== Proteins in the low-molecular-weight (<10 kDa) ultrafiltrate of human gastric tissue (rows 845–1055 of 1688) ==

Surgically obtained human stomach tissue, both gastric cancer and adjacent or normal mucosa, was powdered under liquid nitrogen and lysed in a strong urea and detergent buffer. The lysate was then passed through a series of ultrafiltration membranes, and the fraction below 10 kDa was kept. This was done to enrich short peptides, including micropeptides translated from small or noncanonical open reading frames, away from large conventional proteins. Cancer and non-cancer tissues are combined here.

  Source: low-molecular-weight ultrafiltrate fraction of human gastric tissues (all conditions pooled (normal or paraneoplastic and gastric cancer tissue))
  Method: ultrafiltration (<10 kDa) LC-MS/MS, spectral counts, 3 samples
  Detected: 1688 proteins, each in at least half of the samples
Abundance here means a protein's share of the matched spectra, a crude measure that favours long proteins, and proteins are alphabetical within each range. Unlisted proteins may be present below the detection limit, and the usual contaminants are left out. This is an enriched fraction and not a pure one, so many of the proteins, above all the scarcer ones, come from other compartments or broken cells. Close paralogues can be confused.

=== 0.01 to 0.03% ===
ABHD10 (Palmitoyl-protein thioesterase ABHD10, mitochondrial) [Q9NUJ1]: annotated in: mitochondrion; ACADSB (Short/branched chain specific acyl-CoA dehydrogenase, mitochondrial) [P45954]: annotated in: mitochondrion; ACBD3 (Golgi resident protein GCP60) [Q9H3P7]: annotated in: Golgi and mitochondrion; ACLY (ATP-citrate synthase) [P53396]: annotated in: cytoplasm and cytosol; ACSS1 (Acetyl-coenzyme A synthetase 2-like, mitochondrial) [Q9NUB1]: annotated in: mitochondrion; ACTR1A (Alpha-centractin) [P61163]: annotated in: cytoplasm and cytoskeleton; AFDN (Afadin) [P55196]: annotated in: cell junction and adherens junction; AK4 (Adenylate kinase 4, mitochondrial) [P27144]: annotated in: mitochondrion.
AKR7A2 (Aflatoxin B1 aldehyde reductase member 2) [O43488]: annotated in: mitochondrion and Golgi; AP2B1 (AP-2 complex subunit beta) [P63010]: annotated in: cell membrane and membrane; AP3B1 (AP-3 complex subunit beta-1) [O00203]: annotated in: cytoplasmic vesicle and clathrin-coated vesicle membrane; APEX1 (DNA repair nuclease/redox regulator APEX1) [P27695]: annotated in: nucleus and nucleolus; API5 (Apoptosis inhibitor 5) [Q9BZZ5]: annotated in: nucleus and cytoplasm; ARPC4 (Actin-related protein 2/3 complex subunit 4) [P59998]: annotated in: cytoplasm and cytoskeleton; ATP4B (Potassium-transporting ATPase subunit beta) [P51164]: annotated in: apical cell membrane and cell membrane; ATP5MG (ATP synthase F(0) complex subunit g, mitochondrial) [O75964]: annotated in: mitochondrion.
ATP6V1B2 (V-type proton ATPase subunit B, brain isoform) [P21281]: annotated in: apical cell membrane and melanosome; BIN1 (Myc box-dependent-interacting protein 1) [O00499]: annotated in: nucleus and cytoplasm; BSG (Basigin) [P35613]: annotated in: melanosome and cell membrane; CAB39 (Calcium-binding protein 39) [Q9Y376]: annotated in: cytoplasm; CAPZA2 (F-actin-capping protein subunit alpha-2) [P47755]; CASP1 (Caspase-1) [P29466]: annotated in: cytoplasm and cell membrane; CAST (Calpastatin) [P20810]; CBX3 (Chromobox protein homolog 3) [Q13185]: annotated in: nucleus.
CDH1 (Cadherin-1) [P12830]: annotated in: cell junction and adherens junction; CFB (Complement factor B) [P00751]: annotated in: secreted and cell surface; CHGA (Chromogranin-A) [P10645]: annotated in: secreted and cytoplasmic vesicle; CHID1 (Chitinase domain-containing protein 1) [Q9BWS9]: annotated in: secreted and lysosome; CLIC2 (Chloride intracellular channel protein 2) [O15247]: annotated in: cytoplasm and membrane; CLTB (Clathrin light chain B) [P09497]: annotated in: cytoplasmic vesicle membrane and membrane; COASY (Bifunctional coenzyme A synthase) [Q13057]: annotated in: cytoplasm and mitochondrion; CRELD2 (Protein disulfide isomerase CRELD2) [Q6UXH1]: annotated in: endoplasmic reticulum.
CRYAB (Alpha-crystallin B chain) [P02511]: annotated in: cytoplasm and nucleus; CSTB (Cystatin-B) [P04080]: annotated in: cytoplasm and nucleus; CYB5R3 (NADH-cytochrome b5 reductase 3) [P00387]: annotated in: endoplasmic reticulum and mitochondrion; CYGB (Cytoglobin) [Q8WWM9]: annotated in: cytoplasm and nucleus; DDOST (Dolichyl-diphosphooligosaccharide--protein glycosyltransferase 48 kDa subunit) [P39656]: annotated in: endoplasmic reticulum; DGLUCY (D-glutamate cyclase, mitochondrial) [Q7Z3D6]: annotated in: mitochondrion; DIAPH1 (Protein diaphanous homolog 1) [O60610]: annotated in: cell membrane and cell projection; DNAJC7 (DnaJ homolog subfamily C member 7) [Q99615]: annotated in: cytoplasm and nucleus.
DNM2 (Dynamin-2) [P50570]: annotated in: cytoplasm and cytoskeleton; DUSP3 (Dual specificity protein phosphatase 3) [P51452]: annotated in: nucleus and cytoplasm; ECHDC1 (Ethylmalonyl-CoA decarboxylase) [Q9NTX5]: annotated in: cytoplasm and cytosol; ECI1 (Enoyl-CoA delta isomerase 1, mitochondrial) [P42126]: annotated in: mitochondrion; EHD4 (EH domain-containing protein 4) [Q9H223]: annotated in: early endosome membrane and recycling endosome membrane; EIF4G2 (Eukaryotic translation initiation factor 4 gamma 2) [P78344]; ELOB (Elongin-B) [Q15370]: annotated in: nucleus; ENAH (Protein enabled homolog) [Q8N8S7]: annotated in: cytoplasm and cytoskeleton.
EPN1 (Epsin-1) [Q9Y6I3]: annotated in: cytoplasm and cell membrane; EPS15L1 (Epidermal growth factor receptor substrate 15-like 1) [Q9UBC2]: annotated in: cell membrane and nucleus; ERH (Enhancer of rudimentary homolog) [P84090]: annotated in: nucleus; ESD (S-formylglutathione hydrolase) [P10768]: annotated in: cytoplasm and cytoplasmic vesicle; F2 (Prothrombin) [P00734]: annotated in: secreted and extracellular space; FABP4 (Fatty acid-binding protein, adipocyte) [P15090]: annotated in: cytoplasm and nucleus; FAM120A (Constitutive coactivator of PPAR-gamma-like protein 1) [Q9NZB2]: annotated in: cytoplasm and cell membrane; FAM3C (Protein FAM3C) [Q92520]: annotated in: secreted and cytoplasmic vesicle.
FARSA (Phenylalanine--tRNA ligase alpha subunit) [Q9Y285]: annotated in: cytoplasm; FIS1 (Mitochondrial fission 1 protein) [Q9Y3D6]: annotated in: mitochondrion and peroxisome; FKBP2 (Peptidyl-prolyl cis-trans isomerase FKBP2) [P26885]: annotated in: endoplasmic reticulum; FTH1 (Ferritin heavy chain) [P02794]: annotated in: cytoplasm and lysosome; G3BP1 (Ras GTPase-activating protein-binding protein 1) [Q13283]: annotated in: cytoplasm and cytosol; GCA (Grancalcin) [P28676]: annotated in: cytoplasm and cytoplasmic granule membrane; GKN2 (Gastrokine-2) [Q86XP6]: annotated in: secreted; GLUL (Glutamine synthetase) [P15104]: annotated in: cytoplasm and cytosol.
GMPPA (Mannose-1-phosphate guanylyltransferase regulatory subunit alpha) [Q96IJ6]: annotated in: cytoplasm; GPX2 (Glutathione peroxidase 2) [P18283]: annotated in: cytoplasm and cytosol; GRHPR (Glyoxylate reductase/hydroxypyruvate reductase) [Q9UBQ7]; GSS (Glutathione synthetase) [P48637]; GSTA1 (Glutathione S-transferase A1) [P08263]: annotated in: cytoplasm; GSTK1 (Glutathione S-transferase kappa 1) [Q9Y2Q3]: annotated in: peroxisome; HBG2 (Hemoglobin subunit gamma-2) [P69892]; HDDC3 (Guanosine-3',5'-bis(diphosphate) 3'-pyrophosphohydrolase MESH1) [Q8N4P3].
HDHD3 (Haloacid dehalogenase-like hydrolase domain-containing protein 3) [Q9BSH5]; HEXA (Beta-hexosaminidase subunit alpha) [P06865]: annotated in: lysosome; HIBCH (3-hydroxyisobutyryl-CoA hydrolase, mitochondrial) [Q6NVY1]: annotated in: mitochondrion; HINT1 (Adenosine 5'-monophosphoramidase HINT1) [P49773]: annotated in: cytoplasm and nucleus; HLA-A (HLA class I histocompatibility antigen, A alpha chain) [P04439]: annotated in: cell membrane and endoplasmic reticulum; HNRNPDL (Heterogeneous nuclear ribonucleoprotein D-like) [O14979]: annotated in: nucleus and cytoplasm; HP1BP3 (Heterochromatin protein 1-binding protein 3) [Q5SSJ5]: annotated in: nucleus and chromosome; HPGD (15-hydroxyprostaglandin dehydrogenase [NAD(+)]) [P15428]: annotated in: cytoplasm.
HPRT1 (Hypoxanthine-guanine phosphoribosyltransferase) [P00492]: annotated in: cytoplasm; HRG (Histidine-rich glycoprotein) [P04196]: annotated in: secreted; HSD17B12 (Very-long-chain 3-oxoacyl-CoA reductase) [Q53GQ0]: annotated in: endoplasmic reticulum; IGKV3-20 (Immunoglobulin kappa variable 3-20) [P01619]: annotated in: secreted and cell membrane; ILK (Scaffold protein ILK) [Q13418]: annotated in: cell junction and focal adhesion; IMPDH2 (Inosine-5'-monophosphate dehydrogenase 2) [P12268]: annotated in: cytoplasm and nucleus; IST1 (IST1 homolog) [P53990]: annotated in: cytoplasmic vesicle and cytoplasm; ITGB4 (Integrin beta-4) [P16144]: annotated in: cell membrane and cell junction.
ITIH1 (Inter-alpha-trypsin inhibitor heavy chain H1) [P19827]: annotated in: secreted; ITIH2 (Inter-alpha-trypsin inhibitor heavy chain H2) [P19823]: annotated in: secreted; ITIH4 (Inter-alpha-trypsin inhibitor heavy chain H4) [Q14624]: annotated in: secreted; IVD (Isovaleryl-CoA dehydrogenase, mitochondrial) [P26440]: annotated in: mitochondrion; KCTD12 (BTB/POZ domain-containing protein KCTD12) [Q96CX2]: annotated in: presynaptic cell membrane and postsynaptic cell membrane; KHDRBS1 (KH domain-containing, RNA-binding, signal transduction-associated protein 1) [Q07666]: annotated in: nucleus and cytoplasm; LARS1 (Leucine--tRNA ligase, cytoplasmic) [Q9P2J5]: annotated in: cytoplasm; LMAN2 (Vesicular integral-membrane protein VIP36) [Q12907]: annotated in: endoplasmic reticulum and Golgi.
LMOD1 (Leiomodin-1) [P29536]: annotated in: cytoplasm and myofibril; LRRFIP1 (Leucine-rich repeat flightless-interacting protein 1) [Q32MZ4]: annotated in: nucleus and cytoplasm; LSM4 (U6 snRNA-associated Sm-like protein LSm4) [Q9Y4Z0]: annotated in: nucleus; MAN2B1 (Lysosomal alpha-mannosidase) [O00754]: annotated in: lysosome; MAPK1 (Mitogen-activated protein kinase 1) [P28482]: annotated in: cytoplasm and cytoskeleton; MAT2A (S-adenosylmethionine synthase isoform type-2) [P31153]; MAT2B (Methionine adenosyltransferase 2 subunit beta) [Q9NZL9]; MCCC1 (Methylcrotonoyl-CoA carboxylase subunit alpha, mitochondrial) [Q96RQ3]: annotated in: mitochondrion.
MESD (LRP chaperone MESD) [Q14696]: annotated in: endoplasmic reticulum; MRRF (Ribosome-recycling factor, mitochondrial) [Q96E11]: annotated in: mitochondrion; MYDGF (Myeloid-derived growth factor) [Q969H8]: annotated in: secreted and endoplasmic reticulum; MYO18A (Unconventional myosin-XVIIIa) [Q92614]: annotated in: Golgi and cytoplasm; NADK2 (NAD kinase 2, mitochondrial) [Q4G0N4]: annotated in: mitochondrion; NCK2 (Cytoplasmic protein NCK2) [O43639]: annotated in: cytoplasm and endoplasmic reticulum; NDUFA10 (NADH dehydrogenase [ubiquinone] 1 alpha subcomplex subunit 10, mitochondrial) [O95299]: annotated in: mitochondrion; NDUFA6 (NADH dehydrogenase [ubiquinone] 1 alpha subcomplex subunit 6) [P56556]: annotated in: mitochondrion.
NDUFB3 (NADH dehydrogenase [ubiquinone] 1 beta subcomplex subunit 3) [O43676]: annotated in: mitochondrion; NDUFB8 (NADH dehydrogenase [ubiquinone] 1 beta subcomplex subunit 8, mitochondrial) [O95169]: annotated in: mitochondrion; NDUFB9 (NADH dehydrogenase [ubiquinone] 1 beta subcomplex subunit 9) [Q9Y6M9]: annotated in: mitochondrion; NDUFS7 (NADH dehydrogenase [ubiquinone] iron-sulfur protein 7, mitochondrial) [O75251]: annotated in: mitochondrion; NDUFV1 (NADH dehydrogenase [ubiquinone] flavoprotein 1, mitochondrial) [P49821]: annotated in: mitochondrion; NIPSNAP3A (Protein NipSnap homolog 3A) [Q9UFN0]: annotated in: cytoplasm and cytosol; NME1 (Nucleoside diphosphate kinase A) [P15531]: annotated in: cytoplasm and nucleus; OLA1 (Obg-like ATPase 1) [Q9NTK5]: annotated in: cytoplasm and nucleus.
PARVA (Alpha-parvin) [Q9NVD7]: annotated in: cell junction and focal adhesion; PDHX (Pyruvate dehydrogenase protein X component, mitochondrial) [O00330]: annotated in: mitochondrion; PGRMC1 (Membrane-associated progesterone receptor component 1) [O00264]: annotated in: microsome membrane and smooth endoplasmic reticulum membrane; PGRMC2 (Membrane-associated progesterone receptor component 2) [O15173]: annotated in: membrane and nucleus; PHGDH (D-3-phosphoglycerate dehydrogenase) [O43175]; PLEK (Pleckstrin) [P08567]; PLPBP (Pyridoxal phosphate homeostasis protein) [O94903]; PPM1G (Protein phosphatase 1G) [O15355]: annotated in: cytoplasm and membrane.
PPP2R1A (Serine/threonine-protein phosphatase 2A 65 kDa regulatory subunit A alpha isoform) [P30153]: annotated in: cytoplasm and nucleus; PRKAR1A (cAMP-dependent protein kinase type I-alpha regulatory subunit) [P10644]: annotated in: cell membrane; PRKAR2A (cAMP-dependent protein kinase type II-alpha regulatory subunit) [P13861]: annotated in: cytoplasm and cell membrane; PRKDC (DNA-dependent protein kinase catalytic subunit) [P78527]: annotated in: nucleus and nucleolus; PRPSAP2 (Phosphoribosyl pyrophosphate synthase-associated protein 2) [O60256]; PSMA4 (Proteasome subunit alpha type-4) [P25789]: annotated in: cytoplasm and nucleus; PSMC4 (26S proteasome regulatory subunit 6B) [P43686]: annotated in: cytoplasm and nucleus; PSMD1 (26S proteasome non-ATPase regulatory subunit 1) [Q99460].
PSMD5 (26S proteasome non-ATPase regulatory subunit 5) [Q16401]; PSMD7 (26S proteasome non-ATPase regulatory subunit 7) [P51665]; PSPC1 (Paraspeckle component 1) [Q8WXF1]: annotated in: nucleus and nucleolus; PTPN11 (Tyrosine-protein phosphatase non-receptor type 11) [Q06124]: annotated in: cytoplasm and nucleus; PUF60 (Poly(U)-binding-splicing factor PUF60) [Q9UHX1]: annotated in: nucleus; PURA (Transcriptional activator protein Pur-alpha) [Q00577]: annotated in: nucleus; RAB14 (Ras-related protein Rab-14) [P61106]: annotated in: recycling endosome and early endosome membrane; RAB5C (Ras-related protein Rab-5C) [P51148]: annotated in: cell membrane and early endosome membrane.
RAD23B (UV excision repair protein RAD23 homolog B) [P54727]: annotated in: nucleus and cytoplasm; RARS1 (Arginine--tRNA ligase, cytoplasmic) [P54136]: annotated in: cytoplasm and cytosol; RPL12 (Large ribosomal subunit protein uL11) [P30050]: annotated in: cytoplasm; RPL13A (Large ribosomal subunit protein uL13) [P40429]: annotated in: cytoplasm; RPL14 (Large ribosomal subunit protein eL14) [P50914]: annotated in: cytoplasm; RPL21 (Large ribosomal subunit protein eL21) [P46778]: annotated in: cytoplasm and cytosol; RPL24 (Large ribosomal subunit protein eL24) [P83731]: annotated in: cytoplasm; RPL3 (Large ribosomal subunit protein uL3) [P39023]: annotated in: nucleus and nucleolus.
RPL32 (Large ribosomal subunit protein eL32) [P62910]: annotated in: cytoplasm; RPN2 (Dolichyl-diphosphooligosaccharide--protein glycosyltransferase subunit 2) [P04844]: annotated in: endoplasmic reticulum; RPRD1B (Regulation of nuclear pre-mRNA domain-containing protein 1B) [Q9NQG5]: annotated in: nucleus; RPS17 (Small ribosomal subunit protein eS17) [P08708]: annotated in: cytoplasm and nucleus; RPS2 (Small ribosomal subunit protein uS5) [P15880]: annotated in: cytoplasm and nucleus; RPS4X (Small ribosomal subunit protein eS4, X isoform) [P62701]: annotated in: cytoplasm and nucleus; RUVBL1 (RuvB-like 1) [Q9Y265]: annotated in: nucleus and nucleoplasm; RUVBL2 (RuvB-like 2) [Q9Y230]: annotated in: nucleus and nucleoplasm.
SAR1B (Small COPII coat GTPase SAR1B) [Q9Y6B6]: annotated in: endoplasmic reticulum and Golgi; SCPEP1 (Retinoid-inducible serine carboxypeptidase) [Q9HB40]: annotated in: secreted; SEPTIN11 (Septin-11) [Q9NVA2]: annotated in: cytoplasm and cytoskeleton; SF1 (Splicing factor 1) [Q15637]: annotated in: nucleus; SF3A3 (Splicing factor 3A subunit 3) [Q12874]: annotated in: nucleus; SHMT2 (Serine hydroxymethyltransferase, mitochondrial) [P34897]: annotated in: mitochondrion and cytoplasm; SLC25A24 (Mitochondrial adenyl nucleotide antiporter SLC25A24) [Q6NUK1]: annotated in: mitochondrion; SLC3A2 (Amino acid transporter heavy chain SLC3A2) [P08195]: annotated in: apical cell membrane and cell membrane.
SMARCC2 (SWI/SNF complex subunit SMARCC2) [Q8TAQ2]: annotated in: nucleus; SNRPA (U1 small nuclear ribonucleoprotein A) [P09012]: annotated in: nucleus; SNRPD2 (Small nuclear ribonucleoprotein Sm D2) [P62316]: annotated in: cytoplasm and cytosol; SNX2 (Sorting nexin-2) [O60749]: annotated in: early endosome membrane and cell projection; SNX5 (Sorting nexin-5) [Q9Y5X3]: annotated in: endosome and early endosome; SOD3 (Extracellular superoxide dismutase [Cu-Zn]) [P08294]: annotated in: secreted and extracellular space; SRI (Sorcin) [P30626]: annotated in: cytoplasm and sarcoplasmic reticulum membrane; SRP54 (Signal recognition particle subunit SRP54) [P61011]: annotated in: nucleus and cytoplasm.
SRP72 (Signal recognition particle subunit SRP72) [O76094]: annotated in: cytoplasm and endoplasmic reticulum; SRSF7 (Serine/arginine-rich splicing factor 7) [Q16629]: annotated in: nucleus and cytoplasm; SSR4 (Translocon-associated protein subunit delta) [P51571]: annotated in: endoplasmic reticulum; STX4 (Syntaxin-4) [Q12846]: annotated in: cell membrane and cell projection; SWAP70 (Switch-associated protein 70) [Q9UH65]: annotated in: cytoplasm and cell membrane; SYAP1 (Synapse-associated protein 1) [Q96A49]: annotated in: cytoplasm and perinuclear region; SYNCRIP (Heterogeneous nuclear ribonucleoprotein Q) [O60506]: annotated in: cytoplasm and microsome; TCERG1 (Transcription elongation regulator 1) [O14776]: annotated in: nucleus.
TES (Testin) [Q9UGI8]: annotated in: cytoplasm and cell junction; THYN1 (Thymocyte nuclear protein 1) [Q9P016]: annotated in: nucleus; TMED10 (Transmembrane emp24 domain-containing protein 10) [P49755]: annotated in: endoplasmic reticulum and Golgi; TNXB (Tenascin-X) [P22105]: annotated in: secreted and extracellular space; TOP1 (DNA topoisomerase 1) [P11387]: annotated in: nucleus and nucleolus; TOR1AIP1 (Torsin-1A-interacting protein 1) [Q5JTV8]: annotated in: nucleus; TRAP1 (Heat shock protein 75 kDa, mitochondrial) [Q12931]: annotated in: mitochondrion; TRIOBP (TRIO and F-actin-binding protein) [Q9H2D6]: annotated in: nucleus and cytoplasm.
TSNAX (Translin-associated protein X) [Q99598]: annotated in: cytoplasm and perinuclear region; TWF2 (Twinfilin-2) [Q6IBS0]: annotated in: cytoplasm and cytoskeleton; TXNDC12 (Thioredoxin domain-containing protein 12) [O95881]: annotated in: endoplasmic reticulum; TXNL1 (Thioredoxin-like protein 1) [O43396]: annotated in: cytoplasm and nucleus; TYMP (Thymidine phosphorylase) [P19971]; UBE2I (SUMO-conjugating enzyme UBC9) [P63279]: annotated in: nucleus and cytoplasm; UBE2V1 (Ubiquitin-conjugating enzyme E2 variant 1) [Q13404]: annotated in: nucleus; UCHL3 (Ubiquitin carboxyl-terminal hydrolase isozyme L3) [P15374]: annotated in: cytoplasm.
UFL1 (E3 UFM1-protein ligase 1) [O94874]: annotated in: endoplasmic reticulum and cytoplasm; UGDH (UDP-glucose 6-dehydrogenase) [O60701]; USP5 (Ubiquitin carboxyl-terminal hydrolase 5) [P45974]: annotated in: cytoplasm and stress granule; VAMP3 (Vesicle-associated membrane protein 3) [Q15836]: annotated in: early endosome membrane and recycling endosome membrane; VAPB (Vesicle-associated membrane protein-associated protein B/C) [O95292]: annotated in: endoplasmic reticulum; VARS1 (Valine--tRNA ligase) [P26640]; VDAC2 (Non-selective voltage-gated ion channel VDAC2) [P45880]: annotated in: mitochondrion and membrane; VPS25 (Vacuolar protein-sorting-associated protein 25) [Q9BRG1]: annotated in: cytoplasm and endosome membrane.
VPS4B (Vacuolar protein sorting-associated protein 4B) [O75351]: annotated in: late endosome membrane; VTN (Vitronectin) [P04004]: annotated in: secreted and extracellular space; YWHAG (14-3-3 protein gamma) [P61981]: annotated in: cytoplasm and cytosol.